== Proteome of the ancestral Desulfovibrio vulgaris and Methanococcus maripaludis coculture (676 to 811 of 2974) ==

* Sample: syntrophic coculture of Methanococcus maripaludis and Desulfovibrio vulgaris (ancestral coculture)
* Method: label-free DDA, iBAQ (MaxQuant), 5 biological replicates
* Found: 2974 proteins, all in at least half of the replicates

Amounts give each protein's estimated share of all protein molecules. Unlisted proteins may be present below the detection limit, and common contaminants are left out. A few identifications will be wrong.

676. DVU_1580 (Ribose 5-phosphate isomerase, putative) [Q72BQ4] from Nitratidesulfovibrio vulgaris — 180 ppm
677. DVU_0535 (Protein DVU_0535) [P33389] from Nitratidesulfovibrio vulgaris — 180 ppm
678. mfnB ((5-formylfuran-3-yl)methyl phosphate synthase) [Q6LZC1] from Methanococcus maripaludis — 180 ppm
679. pdxJ (Pyridoxine 5'-phosphate synthase) [Q3V891] from Nitratidesulfovibrio vulgaris — 180 ppm
680. serS (Serine--tRNA ligase) [Q72FH6] from Nitratidesulfovibrio vulgaris — 170 ppm
681. ilvB (Acetolactate synthase) [Q6LZH8] from Methanococcus maripaludis — 170 ppm
682. aspS (Aspartate--tRNA(Asp/Asn) ligase) [Q725Q7] from Nitratidesulfovibrio vulgaris — 170 ppm
683. DVU_1950 (Indolepyruvate ferredoxin oxidoreductase, beta subunit, putative) [Q72AP2] from Nitratidesulfovibrio vulgaris — 170 ppm
684. DVUA0116 (Tetratricopeptide repeat protein) [Q72WH3] from Nitratidesulfovibrio vulgaris — 170 ppm
685. DVU_0253 (Oxidoreductase, FAD/iron-sulfur cluster-binding domain protein) [Q72FG1] from Nitratidesulfovibrio vulgaris — 170 ppm
686. ilvN-2 (Acetolactate synthase) [Q72CA7] from Nitratidesulfovibrio vulgaris — 170 ppm
687. rpl24e (Large ribosomal subunit protein eL24) [P61123] from Methanococcus maripaludis — 170 ppm
688. DVU_1438 (Cobyrinic acid a,c-diamide synthase family protein) [Q72C46] from Nitratidesulfovibrio vulgaris — 170 ppm
689. mobB (ATP/GTP-binding site motif A (P-loop):Molybdopterin-guanine dinucleotide biosynthesis protein) [Q6LXB1] from Methanococcus maripaludis — 170 ppm
690. DVU_1875 (DafA protein) [Q72AW5] from Nitratidesulfovibrio vulgaris — 170 ppm
691. nrdD (Anaerobic Ribonucleoside-triphosphate reductase) [Q6M0P2] from Methanococcus maripaludis — 170 ppm
692. DVU_0531 (Protein DVU_0531) [P33393] from Nitratidesulfovibrio vulgaris — 170 ppm
693. guaAB (GMP synthase [glutamine-hydrolyzing] subunit B) [Q6LYU3] from Methanococcus maripaludis — 170 ppm
694. argJ (Glutamate N-acetyltransferase) [P62065] from Methanococcus maripaludis — 170 ppm
695. hom (Homoserine dehydrogenase) [Q72DN9] from Nitratidesulfovibrio vulgaris — 170 ppm
696. murE (UDP-N-acetylmuramoyl-L-alanyl-D-glutamate--2,6-diaminopimelate ligase) [Q728U3] from Nitratidesulfovibrio vulgaris — 170 ppm
697. DVU_0412 (Potassium uptake protein TrkA, putative) [Q72F06] from Nitratidesulfovibrio vulgaris — 170 ppm
698. DVU_1847 (Iron-sulfur cluster carrier protein) [Q72AZ3] from Nitratidesulfovibrio vulgaris — 170 ppm
699. thrS (Threonine--tRNA ligase) [Q6M057] from Methanococcus maripaludis — 170 ppm
700. lon (Lon protease) [Q72CE6] from Nitratidesulfovibrio vulgaris — 170 ppm
701. DVU_3381 (Transcriptional regulatory protein zraR) [Q725P3] from Nitratidesulfovibrio vulgaris — 170 ppm
702. ahcY (S-inosyl-L-homocysteine hydrolase) [Q6LYR8] from Methanococcus maripaludis — 170 ppm
703. pepA (Probable cytosol aminopeptidase) [Q72F03] from Nitratidesulfovibrio vulgaris — 170 ppm
704. DVU_0240 (PilZ domain-containing protein) [Q72FH3] from Nitratidesulfovibrio vulgaris — 170 ppm
705. DVU_2556 (Uncharacterized protein) [Q728P7] from Nitratidesulfovibrio vulgaris — 170 ppm
706. DVU_1290 (Nitrate reductase, gamma subunit, putative) [Q72CJ3] from Nitratidesulfovibrio vulgaris — 170 ppm
707. rpe (Ribulose-phosphate 3-epimerase) [Q6LY77] from Methanococcus maripaludis — 170 ppm
708. DVU_2349 (Glycogen phosphorylase) [Q729K1] from Nitratidesulfovibrio vulgaris — 170 ppm
709. DVU_0595 (DrsE domain-containing protein) [Q72EI3] from Nitratidesulfovibrio vulgaris — 170 ppm
710. DVU_1176 (Uncharacterized protein) [Q72CV7] from Nitratidesulfovibrio vulgaris — 170 ppm
711. DVU_2286 (Hydrogenase, CooM subunit, putative) [Q729R3] from Nitratidesulfovibrio vulgaris — 160 ppm
712. MMP1406 (Protein translation factor SUI1 homolog) [Q6LXE5] from Methanococcus maripaludis — 160 ppm
713. MMP0629 (Conserved hypothetical archaeal protein) [Q6LZJ8] from Methanococcus maripaludis — 160 ppm
714. glnS (Glutamine--tRNA ligase) [Q727A5] from Nitratidesulfovibrio vulgaris — 160 ppm
715. DVUA0074 (Sulfotransferase family protein) [Q72WL5] from Nitratidesulfovibrio vulgaris — 160 ppm
716. rpe (Ribulose-phosphate 3-epimerase) [Q728S2] from Nitratidesulfovibrio vulgaris — 160 ppm
717. lys1 (Saccharopine dehydrogenase) [Q72F00] from Nitratidesulfovibrio vulgaris — 160 ppm
718. DVU_3065 (AMP-binding enzyme family protein) [Q726P1] from Nitratidesulfovibrio vulgaris — 160 ppm
719. pycB (Pyruvate carboxylase subunit B) [Q6M0D1] from Methanococcus maripaludis — 160 ppm
720. MMP1493 (S_layer_C domain-containing protein) [Q6LX59] from Methanococcus maripaludis — 160 ppm
721. DVU_3136 (Nitroreductase family protein) [Q726H2] from Nitratidesulfovibrio vulgaris — 160 ppm
722. MMP0965 (Formylmethanofuran dehydrogenase subunit E related protein) [Q6LYM5] from Methanococcus maripaludis — 160 ppm
723. speE (Polyamine aminopropyltransferase) [Q6LWX0] from Methanococcus maripaludis — 160 ppm
724. MMP0313 (Uncharacterized protein) [Q6M0F8] from Methanococcus maripaludis — 160 ppm
725. mtrC (Tetrahydromethanopterin S-methyltransferase subunit C) [Q6LWZ2] from Methanococcus maripaludis — 160 ppm
726. argC (N-acetyl-gamma-glutamyl-phosphate reductase) [Q6M102] from Methanococcus maripaludis — 160 ppm
727. DVU_1572 (Transcriptional regulator, CarD family) [Q72BR2] from Nitratidesulfovibrio vulgaris — 160 ppm
728. DVU_2527 (Transcriptional regulator, putative) [Q728S6] from Nitratidesulfovibrio vulgaris — 160 ppm
729. DVU_1460 (Uncharacterized protein) [Q72C24] from Nitratidesulfovibrio vulgaris — 160 ppm
730. DVU_3348 (Pyruvate ferredoxin/flavodoxin oxidoreductase, beta subunit, putative) [Q725S6] from Nitratidesulfovibrio vulgaris — 160 ppm
731. ilvN-1 (Acetolactate synthase) [Q72EF2] from Nitratidesulfovibrio vulgaris — 160 ppm
732. DVU_2833 (Uncharacterized protein) [Q727M2] from Nitratidesulfovibrio vulgaris — 160 ppm
733. hisG (ATP phosphoribosyltransferase) [P62364] from Nitratidesulfovibrio vulgaris — 160 ppm
734. MMP0420 (CBS domain Related protein) [Q6M051] from Methanococcus maripaludis — 160 ppm
735. DVU_1078 (R3H domain protein) [Q72D52] from Nitratidesulfovibrio vulgaris — 160 ppm
736. MMP0155 (CRM domain-containing protein) [Q6M0W3] from Methanococcus maripaludis — 160 ppm
737. DVU_3055 (Ribonuclease, Rne/Rng family) [Q726Q1] from Nitratidesulfovibrio vulgaris — 160 ppm
738. galE (UDP-glucose 4-epimerase) [Q72CC3] from Nitratidesulfovibrio vulgaris — 150 ppm
739. tolQ-2 (TolQ protein) [Q726K8] from Nitratidesulfovibrio vulgaris — 150 ppm
740. DVU_0817 (Uncharacterized protein) [Q72DW2] from Nitratidesulfovibrio vulgaris — 150 ppm
741. yidC (Membrane protein insertase YidC) [Q72D53] from Nitratidesulfovibrio vulgaris — 150 ppm
742. MMP0756 (5-methylcytosine-specific restriction enzyme subunit McrC) [Q6LZ73] from Methanococcus maripaludis — 150 ppm
743. lysS (Lysine--tRNA ligase) [Q729H5] from Nitratidesulfovibrio vulgaris — 150 ppm
744. atpF (A-type ATP synthase subunit F) [Q6LYE8] from Methanococcus maripaludis — 150 ppm
745. era (GTPase Era) [Q72G11] from Nitratidesulfovibrio vulgaris — 150 ppm
746. mqnE (Aminodeoxyfutalosine synthase) [Q727U8] from Nitratidesulfovibrio vulgaris — 150 ppm
747. DVU_3274 (YkgJ family cysteine cluster protein) [Q725Z9] from Nitratidesulfovibrio vulgaris — 150 ppm
748. paaK-2 (Phenylacetate-coenzyme A ligase) [Q72BM0] from Nitratidesulfovibrio vulgaris — 150 ppm
749. ppsA (Phosphoenolpyruvate synthase) [Q6LY97] from Methanococcus maripaludis — 150 ppm
750. rpoB1 (DNA-directed RNA polymerase subunit beta) [Q6LXI9] from Methanococcus maripaludis — 150 ppm
751. DVU_0988 (Carbohydrate kinase, PfkB family) [Q72DE1] from Nitratidesulfovibrio vulgaris — 150 ppm
752. MMP1498 (Uncharacterized protein) [Q6LX54] from Methanococcus maripaludis — 150 ppm
753. recN (DNA repair protein RecN) [Q728Y9] from Nitratidesulfovibrio vulgaris — 150 ppm
754. MMP1550 (NADP oxidoreductase, coenzyme F420-dependent) [Q6LX04] from Methanococcus maripaludis — 150 ppm
755. MMP1359 (CBS domain-containing protein) [Q6LXJ1] from Methanococcus maripaludis — 150 ppm
756. pycA (Pyruvate carboxylase subunit A) [Q6M0D0] from Methanococcus maripaludis — 150 ppm
757. DVU_1633 (PTS system, IIB component) [Q72BK2] from Nitratidesulfovibrio vulgaris — 150 ppm
758. MMP0080 (Glutamate synthase large subunit archaeal subunit 1) [Q6M138] from Methanococcus maripaludis — 150 ppm
759. rdl (Rubredoxin) [Q726L3] from Nitratidesulfovibrio vulgaris — 150 ppm
760. dapA (4-hydroxy-tetrahydrodipicolinate synthase) [Q6LZP8] from Methanococcus maripaludis — 150 ppm
761. glyS (Glycine--tRNA ligase beta subunit) [Q72AU3] from Nitratidesulfovibrio vulgaris — 150 ppm
762. wcaG (GDP-L-fucose synthase) [Q72FX3] from Nitratidesulfovibrio vulgaris — 150 ppm
763. DVU_1941 (HAD-superfamily hydrolase, subfamily IIA) [Q72AQ1] from Nitratidesulfovibrio vulgaris — 150 ppm
764. rps27ae (Small ribosomal subunit protein eS31) [Q6M029] from Methanococcus maripaludis — 150 ppm
765. DVU_1782 (Iron-sulfur cluster-binding protein) [Q72B56] from Nitratidesulfovibrio vulgaris — 150 ppm
766. DVU_0265 (Membrane protein, putative) [Q72FE9] from Nitratidesulfovibrio vulgaris — 150 ppm
767. DVU_3278 (Peptidase/PDZ domain protein) [Q725Z5] from Nitratidesulfovibrio vulgaris — 140 ppm
768. MMP0025 (Heavy metal-binding domain-containing protein) [Q6M192] from Methanococcus maripaludis — 140 ppm
769. rpoD (RNA polymerase sigma factor RpoD) [Q72B50] from Nitratidesulfovibrio vulgaris — 140 ppm
770. gfcR (Transcriptional regulator GfcR) [Q6M139] from Methanococcus maripaludis — 140 ppm
771. argB (Acetylglutamate kinase) [Q6M154] from Methanococcus maripaludis — 140 ppm
772. DVU_2324 (Copper-translocating P-type ATPase) [Q729M6] from Nitratidesulfovibrio vulgaris — 140 ppm
773. DVU_0599 (Carbon starvation protein A, putative) [Q72EH9] from Nitratidesulfovibrio vulgaris — 140 ppm
774. dapL (LL-diaminopimelate aminotransferase) [Q6LX26] from Methanococcus maripaludis — 140 ppm
775. gcvPA (Probable glycine dehydrogenase (decarboxylating) subunit 1) [Q72C59] from Nitratidesulfovibrio vulgaris — 140 ppm
776. DVU_3360 (ParB family protein) [Q725R4] from Nitratidesulfovibrio vulgaris — 140 ppm
777. purD (Phosphoribosylamine--glycine ligase) [Q72ET0] from Nitratidesulfovibrio vulgaris — 140 ppm
778. proS (Proline--tRNA ligase) [Q72CD8] from Nitratidesulfovibrio vulgaris — 140 ppm
779. DVU_0158 (TsaA-like domain-containing protein) [Q72FQ5] from Nitratidesulfovibrio vulgaris — 140 ppm
780. purL (Phosphoribosylformylglycinamidine synthase subunit PurL) [Q726B8] from Nitratidesulfovibrio vulgaris — 140 ppm
781. MMP0447 (Nitrogenase related protein) [Q6M026] from Methanococcus maripaludis — 140 ppm
782. DVU_1985 (Conserved domain protein) [Q72AK7] from Nitratidesulfovibrio vulgaris — 140 ppm
783. DVU_1529 (Cytokinin riboside 5-monophosphate phosphoribohydrolase) [Q72BV5] from Nitratidesulfovibrio vulgaris — 140 ppm
784. albA (DNA/RNA-binding protein Alba) [P60850] from Methanococcus maripaludis — 140 ppm
785. DVU_0060 (Efflux transporter, RND family, MFP subunit) [Q72G03] from Nitratidesulfovibrio vulgaris — 140 ppm
786. DVU_0006 (Universal stress protein family) [Q72G54] from Nitratidesulfovibrio vulgaris — 140 ppm
787. DVU_3047 (Aminotransferase, class IV) [Q726Q9] from Nitratidesulfovibrio vulgaris — 140 ppm
788. MMP1259 (NAD(P)H: rubredoxin oxidoreductase (NPOR)) [Q6LXT8] from Methanococcus maripaludis — 140 ppm
789. moaE (Molybdopterin biosynthesis MoaE) [Q6LXW1] from Methanococcus maripaludis — 140 ppm
790. MMP0167 (ABC transporter ATP binding protein family member) [Q6M0V1] from Methanococcus maripaludis — 140 ppm
791. MMP0429 (DUF211 domain-containing protein) [Q6M042] from Methanococcus maripaludis — 140 ppm
792. efp (Elongation factor P) [Q72BH0] from Nitratidesulfovibrio vulgaris — 140 ppm
793. MMP0628 (Probable Molybdenum-pterin binding protein) [Q6LZJ9] from Methanococcus maripaludis — 140 ppm
794. DVU_1022 (SUF system FeS assembly ATPase SufC, putative) [Q72DA7] from Nitratidesulfovibrio vulgaris — 140 ppm
795. DVU_2422 (Nitroreductase family protein) [Q729C9] from Nitratidesulfovibrio vulgaris — 140 ppm
796. DVU_2744 (High-affinity branched-chain amino acid ABC transporter, perisplasmic amino acid binding protein) [Q727W0] from Nitratidesulfovibrio vulgaris — 130 ppm
797. hypC (Hydrogenase assembly chaperone hypC/hupF) [Q72AR8] from Nitratidesulfovibrio vulgaris — 130 ppm
798. DVU_2305 (Phosphate transport regulator) [Q729P5] from Nitratidesulfovibrio vulgaris — 130 ppm
799. DVU_3031 (DRTGG domain-containing protein) [Q726S5] from Nitratidesulfovibrio vulgaris — 130 ppm
800. lpxD (UDP-3-O-acylglucosamine N-acyltransferase) [Q729I2] from Nitratidesulfovibrio vulgaris — 130 ppm
801. DVU_3125 (Lipoprotein, putative) [Q726I2] from Nitratidesulfovibrio vulgaris — 130 ppm
802. hemB (Delta-aminolevulinic acid dehydratase) [Q72DS3] from Nitratidesulfovibrio vulgaris — 130 ppm
803. MMP1533 (Conserved hypothetical Archael protein) [Q6LX20] from Methanococcus maripaludis — 130 ppm
804. DVU_0902 (TPR domain protein) [Q72DM7] from Nitratidesulfovibrio vulgaris — 130 ppm
805. rpmE (Large ribosomal subunit protein bL31) [Q727E3] from Nitratidesulfovibrio vulgaris — 130 ppm
806. DVU_2460 (Uncharacterized protein) [Q728Z2] from Nitratidesulfovibrio vulgaris — 130 ppm
807. cofH2 (5-amino-6-(D-ribitylamino)uracil--L-tyrosine 4-hydroxyphenyl transferase 2) [Q6M160] from Methanococcus maripaludis — 130 ppm
808. DVU_0964 (Glutamate dehydrogenase) [Q72DG5] from Nitratidesulfovibrio vulgaris — 130 ppm
809. fliN (Flagellar motor switch protein FliN) [Q72G17] from Nitratidesulfovibrio vulgaris — 130 ppm
810. cheV-1 (Chemotaxis protein CheV) [Q72G07] from Nitratidesulfovibrio vulgaris — 130 ppm
811. rpoA1 (DNA-directed RNA polymerase subunit) [Q6LXI8] from Methanococcus maripaludis — 130 ppm